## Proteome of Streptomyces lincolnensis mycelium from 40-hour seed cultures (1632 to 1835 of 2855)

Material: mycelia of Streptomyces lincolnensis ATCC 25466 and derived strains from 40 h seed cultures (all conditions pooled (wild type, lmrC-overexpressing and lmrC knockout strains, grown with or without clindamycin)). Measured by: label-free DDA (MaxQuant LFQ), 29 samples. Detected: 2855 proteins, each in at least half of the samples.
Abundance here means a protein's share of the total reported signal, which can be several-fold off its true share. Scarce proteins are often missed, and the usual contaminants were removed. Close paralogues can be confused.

rank	gene	accession	description	share (ppm)	detected_in
1632	SLINC_1820	A0A1B1M6A3	5-3 exonuclease OS	60	29/29
1633	SLINC_3837	A0A1B1MBU1	Peptidase C14 caspase catalytic subunit p20 OS	59	23/29
1634	SLINC_7150	A0A1B1MLD0	N(G),N(G)-dimethylarginine dimethylaminohydrolase OS	59	29/29
1635	SLINC_2312	A0A1B1M7D3	Uncharacterized protein	59	29/29
1636	SLINC_4864	A0A1B1MEQ3	ATP-dependent carboxylate-amine ligase domain-containing protein OS	59	28/29
1637	SLINC_1360	A0A1B1M521	Oxidoreductase OS	59	25/29
1638	SLINC_7248	A0A1B1MM61	Uncharacterized protein	59	27/29
1639	rsmH	A0A1B1M7P3	Ribosomal RNA small subunit methyltransferase H OS	59	29/29
1640	tilS	A0A1B1MEC1	tRNA(Ile)-lysidine synthase OS	58	29/29
1641	SLINC_3833	A0A1B1MC42	DNA helicase OS	58	29/29
1642	SLINC_0938	A0A1B1M433	MutT/NUDIX-family protein OS	58	27/29
1643	SLINC_3011	A0A1B1M9C7	Uncharacterized protein	58	29/29
1644	SLINC_0889	A0A1B1M3X7	Transcriptional regulator OS	58	27/29
1645	SLINC_6856	A0A1B1MKE4	Uncharacterized protein	58	29/29
1646	ybeY	A0A1B1M9M5	Endoribonuclease YbeY OS	58	24/29
1647	argR	A0A1B1M5T7	Arginine repressor OS	58	29/29
1648	SLINC_2936	A0A1B1M950	Probable 5-dehydro-4-deoxyglucarate dehydratase OS	58	21/29
1649	SLINC_2565	A0A1B1M828	Lyase OS	58	20/29
1650	SLINC_7619	A0A1B1MMR4	Beta-galactosidase OS	58	27/29
1651	SLINC_4609	A0A1B1MEA7	Cytochrome P450 OS	58	27/29
1652	SLINC_7520	A0A1B1MMG0	Oxidoreductase OS	58	26/29
1653	SLINC_3583	A0A1B1MBE8	Uncharacterized protein	58	23/29
1654	SLINC_7534	A0A1B1MMF4	UDP-glucose pyrophosphorylase OS	58	29/29
1655	SLINC_0244	A0A1B1M1F6	LmbL	58	19/29
1656	SLINC_4305	A0A1B1MD40	Uncharacterized protein	58	29/29
1657	SLINC_6969	A0A1B1MKX9	Dehydrogenase OS	58	20/29
1658	SLINC_5407	A0A1B1MGD4	Secreted protein OS	58	21/29
1659	SLINC_7217	A0A1B1MLF5	Putative hydrolase OS	58	21/29
1660	SLINC_6791	A0A1B1MK70	Cytochrome P450 hydroxylase OS	57	27/29
1661	SLINC_4044	A0A1B1MCB8	AG2 protein OS	57	28/29
1662	SLINC_2324	A0A1B1M7D0	Branched-chain amino acid ABC transporter permease protein OS	57	22/29
1663	SLINC_6792	A0A1B1MK67	Transcriptional regulator OS	57	29/29
1664	tatC	A0A1B1M6K7	Sec-independent protein translocase protein TatC OS	57	27/29
1665	SLINC_7691	A0A1B1MMT3	Aryl-alcohol dehydrogenase OS	57	28/29
1666	SLINC_1684	A0A1B1M5H7	Secreted protein OS	57	24/29
1667	SLINC_5202	A0A1B1MFN4	Glycine betaine ABC transporter ATP-binding protein OS	57	26/29
1668	SLINC_5696	A0A1B1MH29	Uncharacterized protein	57	29/29
1669	SLINC_2274	A0A1B1M779	Dioxygenase OS	57	27/29
1670	SLINC_6777	A0A1B1MK79	Uncharacterized protein	56	27/29
1671	SLINC_3092	A0A1B1M9K8	Uncharacterized protein	56	27/29
1672	SLINC_6944	A0A1B1MKR4	Uncharacterized protein	56	25/29
1673	SLINC_6754	A0A1B1MK54	Aminotransferase AlaT OS	56	29/29
1674	SLINC_4252	A0A1B1MCX1	Integral membrane protein OS	56	29/29
1675	SLINC_0848	A0A1B1M3S7	Uncharacterized protein	56	19/29
1676	SLINC_0476	A0A1B1M226	Uncharacterized protein	56	27/29
1677	tatB	A0A1B1MGL1	Sec-independent protein translocase protein TatB OS	56	29/29
1678	SLINC_4318	A0A1B1MDS0	Molybdenum cofactor guanylyltransferase OS	56	29/29
1679	SLINC_0948	A0A1B1M447	Uncharacterized protein	56	29/29
1680	SLINC_1689	A0A1B1M651	Integral membrane protein OS	56	24/29
1681	SLINC_1522	A0A1B1M516	Lipoprotein oligopeptide binding protein OS	56	29/29
1682	SLINC_3089	A0A1B1MA02	Uncharacterized protein	56	27/29
1683	SLINC_0618	A0A1B1M351	LacI-type transcriptional regulator OS	56	29/29
1684	SLINC_0034	A0A1B1M105	MarR family transcriptional regulator OS	56	29/29
1685	SLINC_7450	A0A1B1MM85	Metallophosphoesterase OS	56	26/29
1686	SLINC_3508	A0A1B1MBF0	Integral membrane protein OS	56	27/29
1687	A0A1B1MHJ0	A0A1B1MHJ0	Trehalose synthase OS	56	27/29
1688	SLINC_0070	A0A1B1M1H5	Uncharacterized protein	56	19/29
1689	SLINC_2608	A0A1B1M8V5	Oxidoreductase OS	55	29/29
1690	SLINC_2056	A0A1B1M6K3	Putative 3-methyladenine DNA glycosylase OS	55	29/29
1691	SLINC_3171	A0A1B1M9S9	Bifunctional deaminase-reductase OS	55	18/29
1692	thiL	A0A1B1MI07	Thiamine-monophosphate kinase OS	55	29/29
1693	SLINC_6582	A0A1B1MJK4	Uncharacterized protein	55	27/29
1694	SLINC_7690	A0A1B1MMX7	Aldehyde dehydrogenase OS	55	27/29
1695	SLINC_3835	A0A1B1MBR1	Mycothiol-dependent maleylpyruvate isomerase metal-binding domain-containing protein	55	29/29
1696	SLINC_2730	A0A1B1M8V0	Uncharacterized protein	55	29/29
1697	SLINC_3298	A0A1B1MAV6	Penicillin-binding protein OS	55	29/29
1698	SLINC_3410	A0A1B1MAT9	Uncharacterized protein	55	24/29
1699	SLINC_0874	A0A1B1M384	GntR family transcriptional regulator OS	54	27/29
1700	SLINC_3625	A0A1B1MB57	Lipoprotein OS	54	29/29
1701	SLINC_2278	A0A1B1M7X7	Metal-transport protein OS	54	22/29
1702	SLINC_5983	A0A1B1MI51	ATP-GTP binding protein OS	54	25/29
1703	SLINC_4417	A0A1B1MDK0	Sugar ABC transporter solute-binding protein OS	54	29/29
1704	SLINC_3886	A0A1B1MBW3	Acetyltransferase OS	54	28/29
1705	SLINC_5695	A0A1B1MH36	Histidine kinase OS	54	29/29
1706	SLINC_4437	A0A1B1MDL6	Uncharacterized protein	54	26/29
1707	SLINC_6257	A0A1B1MIQ3	Phosphodiesterase OS	54	29/29
1708	mqnD	A0A1B1MBQ1	1,4-dihydroxy-6-naphtoate synthase OS	54	29/29
1709	cds1	A0A1B1M3E9	Cysteine synthase/cystathionine beta-synthase OS	54	29/29
1710	SLINC_0325	A0A1B1M1J3	Secreted protein OS	54	29/29
1711	SLINC_3036	A0A1B1M9E9	Gamma-aminobutyrate permease OS	54	29/29
1712	SLINC_3864	A0A1B1MBU3	Trehalose 6-phosphate phosphatase OS	54	29/29
1713	SLINC_3154	A0A1B1M9R6	Regulatory protein OS	54	22/29
1714	SLINC_1936	A0A1B1M689	TetR-family transcriptional regulator OS	54	29/29
1715	pyrD	A0A1B1M5G3	Dihydroorotate dehydrogenase (quinone) OS	54	28/29
1716	SLINC_0668	A0A1B1M3A0	Serine/threonine protein kinase OS	54	22/29
1717	SLINC_6873	A0A1B1MKN8	Transcriptional regulator OS	53	28/29
1718	SLINC_1832	A0A1B1M5W4	Cytochrome P450 OS	53	24/29
1719	SLINC_6827	A0A1B1MKD3	Gamma-glutamyltranspeptidase OS	53	29/29
1720	SLINC_1515	A0A1B1M517	Uncharacterized protein	53	28/29
1721	SLINC_3698	A0A1B1MBY7	FO synthase OS	53	29/29
1722	SLINC_8073	A0A1B1MP61	Glyceraldehyde-3-phosphate dehydrogenase OS	53	29/29
1723	SLINC_3660	A0A1B1MBH9	Two-component sensor histidine kinase OS	53	28/29
1724	SLINC_3043	A0A1B1M9Y1	Uncharacterized protein	53	18/29
1725	SLINC_5276	A0A1B1MFU2	Sugar ABC transporter integral membrane protein OS	53	23/29
1726	SLINC_6542	A0A1B1MJG2	Uncharacterized protein	53	25/29
1727	SLINC_3765	A0A1B1MBJ3	Transcriptional regulator OS	53	24/29
1728	SLINC_6268	A0A1B1MJC4	Two-component system sensor kinase OS	53	29/29
1729	SLINC_7522	A0A1B1MMC0	Secreted protein OS	53	25/29
1730	SLINC_3240	A0A1B1MAD1	LuxAB-like protein (Oxygenase) OS	53	28/29
1731	SLINC_7749	A0A1B1MN39	dTDP-glucose 4,6-dehydratase OS	53	22/29
1732	SLINC_5553	A0A1B1MGX3	Hydrolase OS	53	29/29
1733	SLINC_0523	A0A1B1M2U7	Uncharacterized protein	53	29/29
1734	SLINC_7183	A0A1B1MLK2	Enoyl coA hydratase OS	52	29/29
1735	SLINC_4905	A0A1B1MET5	Octaprenyl carboxylase OS	52	29/29
1736	glnE	A0A1B1M8L3	Bifunctional glutamine synthetase adenylyltransferase/adenylyl-removing enzyme OS	52	29/29
1737	SLINC_5142	A0A1B1MFH8	Protein serine/threonine kinase OS	52	28/29
1738	SLINC_4824	A0A1B1MEL1	Hydrolase OS	52	29/29
1739	SLINC_7564	A0A1B1MMI3	Luciferase family protein OS	52	23/29
1740	SLINC_1592	A0A1B1M586	Uncharacterized protein	52	29/29
1741	dnaX	A0A1B1MCG2	DNA polymerase III subunit gamma/tau OS	52	29/29
1742	SLINC_3792	A0A1B1MBK3	Uncharacterized protein	52	29/29
1743	SLINC_7198	A0A1B1MM06	Squalene/phytoene dehydrogenase OS	52	28/29
1744	SLINC_4686	A0A1B1ME53	Uncharacterized protein	52	27/29
1745	SLINC_3224	A0A1B1M9Z0	Beta-glucosidase OS	51	22/29
1746	SLINC_7193	A0A1B1MLL1	Glycosyltransferase OS	51	29/29
1747	SLINC_1244	A0A1B1M490	Putative aminotransferase OS	51	28/29
1748	SLINC_5413	A0A1B1MGJ4	Isoprenyl transferase OS	51	26/29
1749	SLINC_5894	A0A1B1MHP4	Amino acid adenylation OS	51	27/29
1750	SLINC_0588	A0A1B1M319	Acyl-CoA synthetase OS	51	27/29
1751	SLINC_1935	A0A1B1M6A5	MaoC-like domain-containing protein	51	29/29
1752	pyrB	A0A1B1M636	Aspartate carbamoyltransferase OS	51	28/29
1753	mtnD	A0A1B1M618	Acireductone dioxygenase OS	51	29/29
1754	SLINC_3838	A0A1B1MCD7	Uncharacterized protein	51	29/29
1755	SLINC_6152	A0A1B1MIA6	Uncharacterized protein	51	29/29
1756	rsmA	A0A1B1MAY5	Ribosomal RNA small subunit methyltransferase A OS	51	28/29
1757	nagB	A0A1B1MH02	Glucosamine-6-phosphate deaminase OS	51	27/29
1758	SLINC_2601	A0A1B1M859	DUF8094 domain-containing protein	51	28/29
1759	SLINC_7661	A0A1B1MMQ2	Integral membrane protein OS	51	26/29
1760	SLINC_3596	A0A1B1MB11	TetR-family transcriptional regulator OS	51	29/29
1761	SLINC_0521	A0A1B1M276	Uncharacterized protein	51	24/29
1762	SLINC_6443	A0A1B1MJG1	Flavoprotein oxidoreductase OS	51	29/29
1763	SLINC_5536	A0A1B1MGK9	Uncharacterized protein	50	29/29
1764	SLINC_6592	A0A1B1MJL5	Sulfate adenylyltransferase OS	50	26/29
1765	lon	A0A1B1MHD3	Lon protease OS	50	29/29
1766	SLINC_4780	A0A1B1MEK3	L-aspartate oxidase OS	50	29/29
1767	SLINC_2464	A0A1B1M7S3	Glycosyl transferase OS	50	28/29
1768	SLINC_6826	A0A1B1MKA9	Methyltransferase family protein OS	50	29/29
1769	SLINC_6289	A0A1B1MJ36	Putative bacteriophage resistance protein OS	50	29/29
1770	SLINC_7194	A0A1B1MLF6	Transport permease protein OS	50	25/29
1771	SLINC_1168	A0A1B1M4R4	Acetyltransferase OS	50	29/29
1772	SLINC_0775	A0A1B1M2V4	Transmembrane transport protein OS	50	25/29
1773	SLINC_7264	A0A1B1MLM7	Halogenase OS	50	20/29
1774	SLINC_5087	A0A1B1MFG6	TetR-family transcriptional regulator OS	50	18/29
1775	nuoH	A0A1B1MFL4	NADH-quinone oxidoreductase subunit H OS	50	18/29
1776	SLINC_3328	A0A1B1MAY7	Nitrile hydratase OS	50	29/29
1777	SLINC_6596	A0A1B1MJM7	Ferredoxin-nitrite reductase OS	50	29/29
1778	SLINC_3593	A0A1B1MBF8	Isochorismatase hydrolase OS	50	29/29
1779	SLINC_0279	A0A1B1M253	Putative phosphoglycerate mutase OS	50	29/29
1780	SLINC_4778	A0A1B1MF28	Uncharacterized protein	50	29/29
1781	SLINC_1369	A0A1B1M598	Acyl-CoA dehydrogenase OS	50	27/29
1782	SLINC_3204	A0A1B1M9W5	Siderophore-interacting protein OS	50	27/29
1783	SLINC_2604	A0A1B1M863	TetR-family transcriptional regulator OS	50	29/29
1784	SLINC_5352	A0A1B1MG34	Regulatory protein OS	49	27/29
1785	SLINC_6776	A0A1B1MK61	Uncharacterized protein	49	29/29
1786	SLINC_5647	A0A1B1MH09	Uncharacterized protein	49	27/29
1787	SLINC_4751	A0A1B1MEC2	Membrane protein OS	49	28/29
1788	SLINC_0234	A0A1B1M1E4	LmbB1	49	15/29
1789	SLINC_5938	A0A1B1MIE5	Oxidoreductase OS	49	29/29
1790	SLINC_3913	A0A1B1MCC8	Uncharacterized protein	49	23/29
1791	SLINC_1589	A0A1B1M5V9	histidine kinase	49	29/29
1792	SLINC_5702	A0A1B1MH17	Uncharacterized protein	49	18/29
1793	SLINC_1804	A0A1B1M5U7	SseB protein N-terminal domain-containing protein	49	25/29
1794	SLINC_2796	A0A1B1M8Q8	Acyl-CoA synthetase OS	49	27/29
1795	SLINC_1209	A0A1B1M4U0	Uncharacterized protein	49	28/29
1796	SLINC_6903	A0A1B1MKS1	Uncharacterized protein	49	28/29
1797	SLINC_4969	A0A1B1MFA7	Uncharacterized protein	49	28/29
1798	SLINC_7188	A0A1B1MLZ6	UDP-glucose 4-epimerase OS	49	29/29
1799	SLINC_4499	A0A1B1ME01	TetR family transcriptional regulator OS	49	29/29
1800	SLINC_5857	A0A1B1MHL3	DNA helicase OS	48	29/29
1801	SLINC_3231	A0A1B1M9Y8	Mutase OS	48	29/29
1802	SLINC_2558	A0A1B1M8Q0	Maltose permease OS	48	24/29
1803	SLINC_4127	A0A1B1MCP4	Uncharacterized protein	48	29/29
1804	SLINC_7197	A0A1B1MLD7	Squalene/phytoene synthase OS	48	28/29
1805	SLINC_7611	A0A1B1MMJ6	ABC transporter ATP-binding protein OS	48	29/29
1806	ribBA	A0A1B1M5D9	Riboflavin biosynthesis protein RibBA OS	48	27/29
1807	SLINC_8198	A0A1B1MPU9	DinB-like domain-containing protein	48	26/29
1808	SLINC_1762	A0A1B1M5P2	TetR-family transcriptional regulator OS	48	29/29
1809	SLINC_1616	A0A1B1M5B3	Putative AsnC-family transcriptional regulator OS	48	29/29
1810	SLINC_2654	A0A1B1M8B4	Methyltransferase OS	48	29/29
1811	SLINC_2672	A0A1B1M8C4	HTH cro/C1-type domain-containing protein	48	20/29
1812	SLINC_3418	A0A1B1MB76	Integral membrane protein OS	48	29/29
1813	SLINC_2393	A0A1B1M844	DNA-directed DNA polymerase OS	48	29/29
1814	SLINC_6855	A0A1B1MKF8	SIR2 family transcriptional regulator OS	48	29/29
1815	SLINC_1852	A0A1B1M5Y6	Uncharacterized protein	48	29/29
1816	SLINC_7610	A0A1B1MMQ3	ABC transporter ATP-binding protein OS	48	29/29
1817	SLINC_2497	A0A1B1M7W0	Two component system response regulator OS	48	27/29
1818	SLINC_0146	A0A1B1M166	Putative acetyltransferase OS	48	29/29
1819	ruvB	A0A1B1M647	Holliday junction ATP-dependent DNA helicase RuvB OS	48	29/29
1820	SLINC_6134	A0A1B1MID1	Serine protease OS	48	22/29
1821	SLINC_7059	A0A1B1ML63	Mutase OS	48	29/29
1822	SLINC_4025	A0A1B1MCA2	Uncharacterized protein	47	28/29
1823	SLINC_7047	A0A1B1MKZ8	Saccharopine dehydrogenase OS	47	27/29
1824	uvrB	A0A1B1M7R5	UvrABC system protein B OS	47	29/29
1825	SLINC_2645	A0A1B1M8B7	Secreted protein	47	28/29
1826	SLINC_8050	A0A1B1MNY1	Integral membrane protein OS	47	27/29
1827	SLINC_6377	A0A1B1MJ16	Uncharacterized protein	47	29/29
1828	SLINC_3766	A0A1B1MBJ6	ABC transport system ATP-binding protein OS	47	28/29
1829	SLINC_0175	A0A1B1M185	Putative fatty acid desaturase OS	47	27/29
1830	nuoN	A0A1B1MEZ7	NADH-quinone oxidoreductase subunit N OS	47	19/29
1831	SLINC_6259	A0A1B1MJ09	Hydroxylase OS	47	24/29
1832	SLINC_3770	A0A1B1MBT7	UPF0309 protein SLINC_3770 OS	47	28/29
1833	SLINC_2778	A0A1B1M9B6	Secreted protein OS	47	25/29
1834	SLINC_3048	A0A1B1MA53	2-hydroxyacid family dehydrogenase OS	47	25/29
1835	SLINC_4210	A0A1B1MD08	Luciferase-like domain-containing protein	47	28/29